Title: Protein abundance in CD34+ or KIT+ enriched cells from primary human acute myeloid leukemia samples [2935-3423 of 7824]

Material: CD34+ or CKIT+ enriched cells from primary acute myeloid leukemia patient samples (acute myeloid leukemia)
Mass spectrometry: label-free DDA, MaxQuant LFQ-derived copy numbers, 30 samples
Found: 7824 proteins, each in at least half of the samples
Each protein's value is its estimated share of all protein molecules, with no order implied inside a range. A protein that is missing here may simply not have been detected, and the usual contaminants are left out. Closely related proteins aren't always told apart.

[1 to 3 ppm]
Aladin (AAAS)
Angio-associated migratory cell protein (AAMP)
Alanine--tRNA ligase, mitochondrial (AARS2)
ATP-binding cassette sub-family D member 3 (ABCD3)
ATP-binding cassette sub-family F member 2 (ABCF2)
ATP-binding cassette sub-family F member 3 (ABCF3)
sn-1-specific diacylglycerol lipase ABHD11 (ABHD11)
Lysophosphatidylserine lipase ABHD12 (ABHD12)
Peroxisomal acyl-coenzyme A oxidase 1 (ACOX1)
Actin, gamma-enteric smooth muscle (ACTG2)
Actin-related protein 10 (ACTR10)
Adenosine deaminase 2 (ADA2)
Disintegrin and metalloproteinase domain-containing protein 10 (ADAM10)
ADP-ribosylhydrolase ARH1 (ADPRH)
Glycogen debranching enzyme (AGL)
Protein argonaute-3 (AGO3)
Axin interactor, dorsalization-associated protein (AIDA)
Adenylate kinase isoenzyme 6 (AK6)
A-kinase anchor protein 8 (AKAP8)
RAC-alpha serine/threonine-protein kinase (AKT1)
Aldehyde dehydrogenase 1A1 (ALDH1A1)
Alpha-aminoadipic semialdehyde dehydrogenase (ALDH7A1)
Chitobiosyldiphosphodolichol beta-mannosyltransferase (ALG1)
AMP deaminase 3 (AMPD3)
Serine/threonine-protein phosphatase 6 regulatory ankyrin repeat subunit B (ANKRD44)
AP-1 complex subunit gamma-like 2 (AP1G2)
Apolipoprotein C-III (APOC3)
Apolipoprotein L2 (APOL2)
RNA helicase aquarius (AQR)
Arf-GAP with Rho-GAP domain, ANK repeat and PH domain-containing protein 1 (ARAP1)
Arfaptin-1 (ARFIP1)
Rho GTPase-activating protein 18 (ARHGAP18)
Rho GTPase-activating protein 30 (ARHGAP30)
Rho guanine nucleotide exchange factor 18 (ARHGEF18)
AT-rich interactive domain-containing protein 1B (ARID1B)
ADP-ribosylation factor-like protein 6-interacting protein 6 (ARL6IP6)
Armadillo repeat-containing protein 8 (ARMC8)
Armadillo repeat-containing X-linked protein 3 (ARMCX3)
Actin-related protein 2/3 complex subunit 1A (ARPC1A)
Histone chaperone ASF1B (ASF1B)
Tether containing UBX domain for GLUT4 (ASPSCR1)
Sarcoplasmic/endoplasmic reticulum calcium ATPase 1 (ATP2A1)
Renin receptor (ATP6AP2)
ATP synthase mitochondrial F1 complex assembly factor 2 (ATPAF2)
Ataxin-3 (ATXN3)
Galactosylgalactosylxylosylprotein 3-beta-glucuronosyltransferase 3 (B3GAT3)
BAG family molecular chaperone regulator 5 (BAG5)
Bcl-2 homologous antagonist/killer (BAK1)
Brain acid soluble protein 1 (BASP1)
Breakpoint cluster region protein (BCR)
BET1-like protein (BET1L)
Biogenesis of lysosome-related organelles complex 1 subunit 4 (BLOC1S4)
BolA-like protein 1 (BOLA1)
Bisphosphoglycerate mutase (BPGM)
Serine hydrolase BPHL (BPHL)
Integrator complex assembly factor BRAT1 (BRAT1)
Caspase recruitment domain-containing protein 9 (CARD9)
Caspase-2 (CASP2)
E3 ubiquitin-protein ligase Hakai (CBLL1)
Coiled-coil domain-containing protein 25 (CCDC25)
Mitochondrial potassium channel (CCDC51)
Coiled-coil domain-containing protein 86 (CCDC86)
Coiled-coil domain-containing protein 90B, mitochondrial (CCDC90B)
Myeloid cell surface antigen CD33 (CD33)
Leukocyte antigen CD37 (CD37)
Anaphase-promoting complex subunit CDC26 (CDC26)
Cyclin-dependent kinase 7 (CDK7)
Cyclin-dependent kinase 9 (CDK9)
Cyclin-dependent kinase 4 inhibitor C (CDKN2C)
Ceramide synthase 2 (CERS2)
Ceramide transfer protein (CERT1)
Small ribosomal subunit protein mS37 (CHCHD1)
MICOS complex subunit MIC25 (CHCHD6)
Charged multivesicular body protein 1b (CHMP1B)
Charged multivesicular body protein 2b (CHMP2B)
Charged multivesicular body protein 3 (CHMP3)
Protein Churchill (CHURC1)
Cytosolic iron-sulfur assembly component 2A (CIAO2A)
Calcium and integrin-binding protein 1 (CIB1)
UMP-CMP kinase 2, mitochondrial (CMPK2)
Protein CMSS1 (CMSS1)
CCR4-NOT transcription complex subunit 2 (CNOT2)
CCR4-NOT transcription complex subunit 3 (CNOT3)
CCR4-NOT transcription complex subunit 7 (CNOT7)
Cytochrome c oxidase assembly factor 5 (COA5)
Copine-2 (CPNE2)
Copine-8 (CPNE8)
Cleavage and polyadenylation specificity factor subunit 4 (CPSF4)
Protein cereblon (CRBN)
Cartilage-associated protein (CRTAP)
Quinone oxidoreductase-like protein 1 (CRYZL1)
Cystatin-F (CST7)
Cleavage stimulation factor subunit 2 tau variant (CSTF2T)
RNA polymerase-associated protein CTR9 homolog (CTR9)
Cathepsin W (CTSW)
Cullin-1 (CUL1)
Protein CUSTOS (CUSTOS)
Homeobox protein cut-like 1 (CUX1)
Pre-mRNA-splicing factor CWC22 homolog (CWC22)
Plasma membrane ascorbate-dependent reductase CYBRD1 (CYBRD1)
Cytochrome P450 20A1 (CYP20A1)
Diacylglycerol lipase-beta (DAGLB)
DDB1- and CUL4-associated factor 13 (DCAF13)
DCN1-like protein 5 (DCUN1D5)
DET1- and DDB1-associated protein 1 (DDA1)
N(G),N(G)-dimethylarginine dimethylaminohydrolase 1 (DDAH1)
ATP-dependent RNA helicase DDX24 (DDX24)
ATP-dependent RNA helicase DDX54 (DDX54)
Neutrophil defensin 1 (DEFA1)
Diacylglycerol kinase zeta (DGKZ)
Dihydrofolate reductase (DHFR)
Dehydrogenase/reductase SDR family member 1 (DHRS1)
Dehydrogenase/reductase SDR family member 11 (DHRS11)
ATP-dependent RNA helicase DHX30 (DHX30)
Pre-mRNA-splicing factor ATP-dependent RNA helicase PRP16 (DHX38)
Protein diaphanous homolog 2 (DIAPH2)
Death-inducer obliterator 1 (DIDO1)
Distal membrane-arm assembly complex protein 1 (DMAC1)
Dynein axonemal assembly factor 5 (DNAAF5)
DnaJ homolog subfamily C member 1 (DNAJC1)
DnaJ homolog subfamily C member 11 (DNAJC11)
DnaJ homolog subfamily C member 17 (DNAJC17)
DnaJ homolog subfamily C member 2 (DNAJC2)
DnaJ homolog subfamily C member 5 (DNAJC5)
Deoxynucleotidyltransferase terminal-interacting protein 2 (DNTTIP2)
UDP-N-acetylglucosamine--dolichyl-phosphate N-acetylglucosaminephosphotransferase (DPAGT1)
Kinetochore-associated protein DSN1 homolog (DSN1)
tRNA-dihydrouridine(47) synthase [NAD(P)(+)]-like (DUS3L)
Enhancer of mRNA-decapping protein 3 (EDC3)
EH domain-containing protein 4 (EHD4)
Peroxisomal bifunctional enzyme (EHHADH)
Eukaryotic translation initiation factor 2D (EIF2D)
Zinc phosphodiesterase ELAC protein 2 (ELAC2)
Elongator complex protein 5 (ELP5)
Echinoderm microtubule-associated protein-like 2 (EML2)
Band 4.1-like protein 2 (EPB41L2)
Epoxide hydrolase 1 (EPHX1)
Ergosterol biosynthetic protein 28 homolog (ERG28)
3'-5' exoribonuclease 1 (ERI1)
ERI1 exoribonuclease 3 (ERI3)
Endoplasmic reticulum lectin 1 (ERLEC1)
Protein EVI2B (EVI2B)
Exocyst complex component 2 (EXOC2)
Exocyst complex component 3 (EXOC3)
Exosome complex component RRP45 (EXOSC9)
FAS-associated death domain protein (FADD)
Oxaloacetate tautomerase FAHD2A, mitochondrial (FAHD2A)
Protein FAM50A (FAM50A)
Fructose-1,6-bisphosphatase 1 (FBP1)
F-box only protein 22 (FBXO22)
F-box only protein 7 (FBXO7)
rRNA-processing protein FCF1 homolog (FCF1)
FHF complex subunit HOOK interacting protein 2A (FHIP2A)
FH1/FH2 domain-containing protein 1 (FHOD1)
FK506-binding protein 15 (FKBP15)
Filamin-C (FLNC)
Forkhead box protein K1 (FOXK1)
Tissue alpha-L-fucosidase (FUCA1)
Plasma alpha-L-fucosidase (FUCA2)
FYN-binding protein 1 (FYB1)
UAP56-interacting factor (FYTTD1)
Cyclin-G-associated kinase (GAK)
N-acetylgalactosamine-6-sulfatase (GALNS)
GTPase-activating protein and VPS9 domain-containing protein 1 (GAPVD1)
Lysosomal acid glucosylceramidase (GBA1)
Glycine cleavage system H protein, mitochondrial (GCSH)
Growth/differentiation factor 10 (GDF10)
Gem-associated protein 5 (GEMIN5)
Gem-associated protein 6 (GEMIN6)
Golgi to ER traffic protein 4 homolog (GET4)
Geranylgeranyl pyrophosphate synthase (GGPS1)
Glycerol kinase (GK)
Guanine nucleotide-binding protein subunit alpha-11 (GNA11)
Golgin subfamily A member 7 (GOLGA7)
Golgi phosphoprotein 3-like (GOLPH3L)
GPI-anchor transamidase component GPAA1 (GPAA1)
Progranulin (GRN)
G-rich sequence factor 1 (GRSF1)
Glycogen synthase kinase-3 beta (GSK3B)
Transcription initiation factor IIE subunit beta (GTF2E2)
General transcription factor IIH subunit 5 (GTF2H5)
GTP-binding protein 1 (GTPBP1)
Histone H1.2 (H1-2)
GDH/6PGL endoplasmic bifunctional protein (H6PD)
3-hydroxyanthranilate 3,4-dioxygenase (HAAO)
Very-long-chain (3R)-3-hydroxyacyl-CoA dehydratase 4 (HACD4)
HBS1-like protein (HBS1L)
HEAT repeat-containing protein 1 (HEATR1)
Probable E3 ubiquitin-protein ligase HERC4 (HERC4)
Adenosine 5'-monophosphoramidase HINT3 (HINT3)
HLA class II histocompatibility antigen, DP beta 1 chain (HLA-DPB1)
HLA class I histocompatibility antigen, alpha chain E (HLA-E)
Heterogeneous nuclear ribonucleoprotein L-like (HNRNPLL)
Protein Hook homolog 3 (HOOK3)
(3R)-3-hydroxyacyl-CoA dehydrogenase (HSD17B8)
Heat shock 70 kDa protein 6 (HSPA6)
Hsp70-binding protein 1 (HSPBP1)
Voltage-gated hydrogen channel 1 (HVCN1)
Intercellular adhesion molecule 2 (ICAM2)
Isopentenyl-diphosphate Delta-isomerase 1 (IDI1)
Inhibitor of nuclear factor kappa-B kinase subunit beta (IKBKB)
2-hydroxyacyl-CoA lyase 2 (ILVBL)
U3 small nucleolar ribonucleoprotein protein IMP4 (IMP4)
Protein IMPACT (IMPACT)
Interferon regulatory factor 3 (IRF3)
Integrin alpha-M (ITGAM)
Lysine-specific demethylase 3B (KDM3B)
3-ketodihydrosphingosine reductase (KDSR)
DNA/RNA-binding protein KIN17 (KIN)
L-2-hydroxyglutarate dehydrogenase, mitochondrial (L2HGDH)
Lysocardiolipin acyltransferase 1 (LCLAT1)
Lipid droplet-associated hydrolase (LDAH)
Galectin-3 (LGALS3)
DNA ligase 1 (LIG1)
VIP36-like protein (LMAN2L)
Lipopolysaccharide-responsive and beige-like anchor protein (LRBA)
Leucine-rich melanocyte differentiation-associated protein (LRMDA)
Leucine-rich repeat flightless-interacting protein 2 (LRRFIP2)
Protein LSM14 homolog B (LSM14B)
Lanosterol synthase (LSS)
Leukocyte-specific transcript 1 protein (LST1)
LYR motif-containing protein 2 (LYRM2)
LYR motif-containing protein 4 (LYRM4)
Dual specificity mitogen-activated protein kinase kinase 6 (MAP2K6)
MARCKS-related protein (MARCKSL1)
Malonyl-CoA-acyl carrier protein transacylase, mitochondrial (MCAT)
Magnesium-dependent phosphatase 1 (MDP1)
NADP-dependent malic enzyme, mitochondrial (ME3)
Mediator of RNA polymerase II transcription subunit 10 (MED10)
Mediator of RNA polymerase II transcription subunit 22 (MED22)
eEF1A lysine and N-terminal methyltransferase (METTL13)
N(6)-adenosine-methyltransferase non-catalytic subunit METTL14 (METTL14)
Mitochondrial genome maintenance exonuclease 1 (MGME1)
Melanoma inhibitory activity protein 2 (MIA2)
MICOS complex subunit MIC13 (MICOS13)
Mesoderm induction early response protein 1 (MIER1)
MMS19 nucleotide excision repair protein homolog (MMS19)
Multiple myeloma tumor-associated protein 2 (MMTAG2)
Methylmalonyl-CoA mutase, mitochondrial (MMUT)
MOB kinase activator 2 (MOB2)
MORC family CW-type zinc finger protein 3 (MORC3)
Mortality factor 4-like protein 2 (MORF4L2)
Mitochondrial pyruvate carrier 1 (MPC1)
M-phase phosphoprotein 6 (MPHOSPH6)
Large ribosomal subunit protein uL2m (MRPL2)
Large ribosomal subunit protein bL27m (MRPL27)
Large ribosomal subunit protein uL3m (MRPL3)
Large ribosomal subunit protein bL33m (MRPL33)
Large ribosomal subunit protein uL4m (MRPL4)
Large ribosomal subunit protein mL42 (MRPL42)
Small ribosomal subunit protein uS15m (MRPS15)
Small ribosomal subunit protein bS21m (MRPS21)
Methionine-R-sulfoxide reductase B2, mitochondrial (MSRB2)
Cytochrome c oxidase subunit 3 (MT-CO3)
Cytochrome b (MT-CYB)
Metastasis-associated protein MTA3 (MTA3)
Monofunctional C1-tetrahydrofolate synthase, mitochondrial (MTHFD1L)
Multivesicular body subunit 12A (MVB12A)
Diphosphomevalonate decarboxylase (MVD)
Mitotic-spindle organizing protein 1 (MZT1)
Nucleus accumbens-associated protein 1 (NACC1)
Glutamine-dependent NAD(+) synthetase (NADSYN1)
Putative neutrophil cytosol factor 1C (NCF1C)
Nuclear distribution protein nudE homolog 1 (NDE1)
NFU1 iron-sulfur cluster scaffold homolog, mitochondrial (NFU1)
NHL repeat-containing protein 2 (NHLRC2)
NK-tumor recognition protein (NKTR)
Nicotinamide/nicotinic acid mononucleotide adenylyltransferase 3 (NMNAT3)
Nucleolar complex protein 2 homolog (NOC2L)
Nucleolar complex protein 3 homolog (NOC3L)
Nucleolar complex protein 4 homolog (NOC4L)
Nucleolar protein 11 (NOL11)
Polynucleotide 5'-hydroxyl-kinase NOL9 (NOL9)
Probable aminopeptidase NPEPL1 (NPEPL1)
Nucleoplasmin-2 (NPM2)
Ribosyldihydronicotinamide dehydrogenase [quinone] (NQO2)
Nuclear receptor-binding protein (NRBP1)
Ribosome biogenesis protein NSA2 homolog (NSA2)
Non-structural maintenance of chromosomes element 3 homolog (NSMCE3)
5-cytosine rRNA methyltransferase NSUN4 (NSUN4)
Cytosolic 5'-nucleotidase 3A (NT5C3A)
Iron-sulfur cluster transfer protein NUBPL (NUBPL)
NudC domain-containing protein 3 (NUDCD3)
Protein numb homolog (NUMB)
ORM1-like protein 2 (ORMDL2)
Mitochondrial inner membrane protein OXA1L (OXA1L)
3-oxoacyl-[acyl-carrier-protein] synthase, mitochondrial (OXSM)
p21-activated protein kinase-interacting protein 1 (PAK1IP1)
Prenylcysteine oxidase 1 (PCYOX1)
Peptide deformylase, mitochondrial (PDF)
[Pyruvate dehydrogenase (acetyl-transferring)] kinase isozyme 1, mitochondrial (PDK1)
PDZ and LIM domain protein 2 (PDLIM2)
[Pyruvate dehydrogenase [acetyl-transferring]]-phosphatase 1, mitochondrial (PDP1)
p53 and DNA damage-regulated protein 1 (PDRG1)
Protein PET100 homolog, mitochondrial (PET100)
Peroxisomal membrane protein PEX14 (PEX14)
Peroxisomal biogenesis factor 19 (PEX19)
Geranylgeranyl transferase type-1 subunit beta (PGGT1B)
Phosphatidylinositol 5-phosphate 4-kinase type-2 beta (PIP4K2B)
Pleckstrin homology domain-containing family F member 2 (PLEKHF2)
GDP-fucose protein O-fucosyltransferase 1 (POFUT1)
DNA-directed RNA polymerase I subunit RPA1 (POLR1A)
DNA-directed RNA polymerase I subunit RPA49 (POLR1E)
DNA-directed RNA polymerase I subunit RPA34 (POLR1G)
DNA-directed RNA polymerase III subunit RPC6 (POLR3F)
Proteasome maturation protein (POMP)
Ribonuclease P protein subunit p20 (POP7)
Periphilin-1 (PPHLN1)
Serine/threonine-protein phosphatase 1 regulatory subunit 10 (PPP1R10)
Protein phosphatase 1 regulatory subunit 21 (PPP1R21)
Serine/threonine-protein phosphatase 2A 56 kDa regulatory subunit gamma isoform (PPP2R5C)
Serine/threonine-protein phosphatase 2A 56 kDa regulatory subunit delta isoform (PPP2R5D)
Serine/threonine-protein phosphatase 2A 56 kDa regulatory subunit epsilon isoform (PPP2R5E)
Serine/threonine-protein phosphatase 4 regulatory subunit 3A (PPP4R3A)
Serine/threonine-protein phosphatase 4 regulatory subunit 3B (PPP4R3B)
Peptidylprolyl isomerase domain and WD repeat-containing protein 1 (PPWD1)
5'-AMP-activated protein kinase catalytic subunit alpha-1 (PRKAA1)
5'-AMP-activated protein kinase subunit gamma-1 (PRKAG1)
Protein kinase C alpha type (PRKCA)
Pre-mRNA-splicing factor 38B (PRPF38B)
Protein PRRC2C (PRRC2C)
Proteasome assembly chaperone 3 (PSMG3)
Phosphoserine phosphatase (PSPH)
Phosphatidylserine synthase 1 (PTDSS1)
Protein tyrosine phosphatase type IVA 2 (PTP4A2)
Phosphatidylglycerophosphatase and protein-tyrosine phosphatase 1 (PTPMT1)
Tyrosine-protein phosphatase non-receptor type 2 (PTPN2)
Tyrosine-protein phosphatase non-receptor type 23 (PTPN23)
Protein tyrosine phosphatase receptor type C-associated protein (PTPRCAP)
Pumilio homolog 3 (PUM3)
Pseudouridylate synthase 7 homolog (PUS7)
Periodic tryptophan protein 1 homolog (PWP1)
Periodic tryptophan protein 2 homolog (PWP2)
Uncharacterized protein FLJ45252 (Q6ZSR9)
Queuosine 5'-phosphate N-glycosylase/hydrolase (QNG1)
Queuine tRNA-ribosyltransferase catalytic subunit 1 (QTRT1)
Queuine tRNA-ribosyltransferase accessory subunit 2 (QTRT2)
Ras-related protein Rab-28 (RAB28)
Rab3 GTPase-activating protein catalytic subunit (RAB3GAP1)
Rab3 GTPase-activating protein non-catalytic subunit (RAB3GAP2)
Guanine nucleotide exchange factor MSS4 (RABIF)
Rab-like protein 3 (RABL3)
Retinoblastoma-associated protein (RB1)
Ribokinase (RBKS)
RNA-binding protein 12B (RBM12B)
RNA-binding protein 27 (RBM27)
RNA-binding protein 34 (RBM34)
RNA-binding protein 5 (RBM5)
RNA-binding protein 6 (RBM6)
RNA 3'-terminal phosphate cyclase-like protein (RCL1)
REST corepressor 3 (RCOR3)
RalBP1-associated Eps domain-containing protein 1 (REPS1)
Reticulophagy regulator 3 (RETREG3)
Man(5)GlcNAc(2)-PP-dolichol translocation protein RFT1 (RFT1)
DNA-binding protein RFX5 (RFX5)
Regulator of G-protein signaling 14 (RGS14)
Mitochondrial Rho GTPase 2 (RHOT2)
RILP-like protein 2 (RILPL2)
RAB7A-interacting MON1-CCZ1 complex subunit 1 (RIMOC1)
E3 ubiquitin-protein ligase RING1 (RING1)
Ribosomal oxygenase 2 (RIOX2)
Regulator of microtubule dynamics protein 3 (RMDN3)
E3 ubiquitin-protein ligase RNF213 (RNF213)
Rho-associated protein kinase 2 (ROCK2)
Ribonuclease P protein subunit p38 (RPP38)
Ribosomal protein S6 kinase alpha-4 (RPS6KA4)
RNA 3'-terminal phosphate cyclase (RTCA)
RWD domain-containing protein 1 (RWDD1)
RWD domain-containing protein 4 (RWDD4)
Protein S100-A2 (S100A2)
DNA-binding protein SATB1 (SATB1)
SR-related and CTD-associated factor 4 (SCAF4)
N-terminal kinase-like protein (SCYL1)
Signal peptidase complex catalytic subunit SEC11C (SEC11C)
Actin-histidine N-methyltransferase (SETD3)
Shiftless antiviral inhibitor of ribosomal frameshifting protein (SHFL)
Sigma non-opioid intracellular receptor 1 (SIGMAR1)
Tyrosine-protein phosphatase non-receptor type substrate 1 (SIRPA)
NAD-dependent protein deacetylase sirtuin-2 (SIRT2)
NAD-dependent protein deacylase sirtuin-5, mitochondrial (SIRT5)
Superkiller complex protein 2 (SKIC2)
Superkiller complex protein 3 (SKIC3)
Monocarboxylate transporter 4 (SLC16A3)
Neutral amino acid transporter B(0) (SLC1A5)
Mitochondrial thiamine pyrophosphate carrier (SLC25A19)
Adenosine 3'-phospho 5'-phosphosulfate transporter 1 (SLC35B2)
Mothers against decapentaplegic homolog 3 (SMAD3)
Small integral membrane protein 11 (SMIM11)
Small integral membrane protein 12 (SMIM12)
Survival motor neuron protein (SMN1)
Vacuolar-sorting protein SNF8 (SNF8)
28S rRNA (uridine-N(3))-methyltransferase (SPOUT1)
Steroid receptor RNA activator 1 (SRA1)
Splicing regulatory glutamine/lysine-rich protein 1 (SREK1)
Serglycin (SRGN)
Signal transducing adapter molecule 2 (STAM2)
STARD3 N-terminal-like protein (STARD3NL)
Signal transducer and activator of transcription 2 (STAT2)
Signal transducer and activator of transcription 6 (STAT6)
Serine/threonine-protein kinase 24 (STK24)
Syntaxin-17 (STX17)
Syntaxin-18 (STX18)
Syntaxin-5 (STX5)
Syntaxin-6 (STX6)
Syntaxin-8 (STX8)
SURP and G-patch domain-containing protein 1 (SUGP1)
SURP and G-patch domain-containing protein 2 (SUGP2)
Sulfotransferase 1A3 (SULT1A3/SULT1A4)
Surfeit locus protein 6 (SURF6)
Synapse-associated protein 1 (SYAP1)
Pre-mRNA-splicing factor SYF2 (SYF2)
TGF-beta-activated kinase 1 and MAP3K7-binding protein 1 (TAB1)
Translational activator of cytochrome c oxidase 1 (TACO1)
Transcription initiation factor TFIID subunit 12 (TAF12)
Tapasin-related protein (TAPBPL)
Threonine--tRNA ligase, mitochondrial (TARS2)
Carabin (TBC1D10C)
TBC1 domain family member 9B (TBC1D9B)
Tubulin-specific chaperone C (TBCC)
Tubulin-specific chaperone D (TBCD)
FAST kinase domain-containing protein 4 (TBRG4)
Transcription elongation factor A protein-like 4 (TCEAL4)
Tyrosyl-DNA phosphodiesterase 1 (TDP1)
Serotransferrin (TF)
Alpha-globin transcription factor CP2 (TFCP2)
Tuftelin-interacting protein 11 (TFIP11)
Trans-Golgi network integral membrane protein 2 (TGOLN2)
Protein THEMIS2 (THEMIS2)
Mitochondrial import inner membrane translocase subunit Tim10 B (TIMM10B)
Mitochondrial import inner membrane translocase subunit Tim22 (TIMM22)
Mitochondrial import inner membrane translocase subunit Tim23 (TIMM23)
Transmembrane protein 214 (TMEM214)
Trimethyllysine dioxygenase, mitochondrial (TMLHE)
Tropomodulin-1 (TMOD1)
Tropomodulin-2 (TMOD2)
Transmembrane and ubiquitin-like domain-containing protein 1 (TMUB1)
Target of EGR1 protein 1 (TOE1)
Mitochondrial import receptor subunit TOM7 homolog (TOMM7)
Thiamine pyrophosphokinase 1 (TPK1)
Tumor necrosis factor receptor type 1-associated DEATH domain protein (TRADD)
Trafficking protein particle complex subunit 5 (TRAPPC5)
E3 ubiquitin-protein ligase TRIM65 (TRIM65)
E3 ubiquitin-protein ligase TRIP12 (TRIP12)
tRNA (uracil-5-)-methyltransferase homolog A (TRMT2A)
tRNA (adenine(58)-N(1))-methyltransferase catalytic subunit TRMT61A (TRMT61A)
Transthyretin (TTR)
Gamma-tubulin complex component 2 (TUBGCP2)
Gamma-tubulin complex component 3 (TUBGCP3)
Alpha-taxilin (TXLNA)
Thioredoxin domain-containing protein 9 (TXNDC9)
Ubiquitin-like modifier-activating enzyme 5 (UBA5)
Ubiquitin-conjugating enzyme E2 A (UBE2A)
NEDD8-conjugating enzyme UBE2F (UBE2F)
Ubiquitin-protein ligase E3A (UBE3A)
Ubiquilin-2 (UBQLN2)
E3 ubiquitin-protein ligase UBR4 (UBR4)
UBX domain-containing protein 6 (UBXN6)
Protein unc-119 homolog B (UNC119B)
Regulator of nonsense transcripts 3B (UPF3B)
Ubiquinol-cytochrome c reductase complex assembly factor 4 (UQCC4)
Ubiquitin carboxyl-terminal hydrolase 24 (USP24)
Ubiquitin carboxyl-terminal hydrolase 4 (USP4)
Ubiquitin carboxyl-terminal hydrolase 47 (USP47)
U3 small nucleolar RNA-associated protein 18 homolog (UTP18)
U3 small nucleolar RNA-associated protein 4 homolog (UTP4)
Protein VAC14 homolog (VAC14)
Vascular endothelial zinc finger 1 (VEZF1)
Spermatogenesis-defective protein 39 homolog (VIPAS39)
Intermembrane lipid transfer protein VPS13C (VPS13C)
Vacuolar protein sorting-associated protein 18 homolog (VPS18)
Vesicle transport through interaction with t-SNAREs homolog 1A (VTI1A)
Vesicle transport through interaction with t-SNAREs homolog 1B (VTI1B)
Wings apart-like protein homolog (WAPL)
WASH complex subunit 4 (WASHC4)
WW domain-binding protein 2 (WBP2)
WD repeat-containing protein 26 (WDR26)
pre-mRNA 3' end processing protein WDR33 (WDR33)
WD repeat-containing protein 37 (WDR37)
WD repeat-containing protein 44 (WDR44)
DNA repair protein complementing XP-C cells (XPC)
YEATS domain-containing protein 4 (YEATS4)
Splicing factor YJU2 (YJU2)
Zinc finger CCCH domain-containing protein 4 (ZC3H4)
Zinc finger CCCH-type antiviral protein 1-like (ZC3HAV1L)
Zinc finger matrin-type protein 2 (ZMAT2)
Zinc finger protein 185 (ZNF185)
Zinc finger protein 638 (ZNF638)
Protein ZNRD2 (ZNRD2)
Centromere/kinetochore protein zw10 homolog (ZW10)